## CXCR5, C-X-C chemokine receptor type 5, Homo sapiens

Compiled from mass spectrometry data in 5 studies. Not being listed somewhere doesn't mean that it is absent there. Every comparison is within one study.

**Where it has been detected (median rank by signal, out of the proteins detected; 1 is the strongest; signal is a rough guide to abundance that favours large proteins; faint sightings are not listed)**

  OCI-Ly1 cells | no. 4900 of 7900 (1 study)

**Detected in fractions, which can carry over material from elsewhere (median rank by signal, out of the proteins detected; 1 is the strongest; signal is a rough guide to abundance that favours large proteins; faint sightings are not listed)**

  B cells, cell surface | no. 26 of 380 (1 study)
  B cells, cell surface (Homo sapiens with Human gammaherpesvirus 4) | no. 50 of 410 (1 study)
  BJAB cells, cell surface | no. 260 of 940 (1 study)

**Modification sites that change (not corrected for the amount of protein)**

  S359 phosphorylation (P32302): human BL-2 Burkitt lymphoma cells; 30 min anti-IgM stimulation vs unstimulated, both with DMSO solvent: 1.3× higher (n=2)
  S359 phosphorylation (P32302): human SU-DHL-4 cells; additional 10% serum (10 min) vs untreated: 4.9× higher (n=4)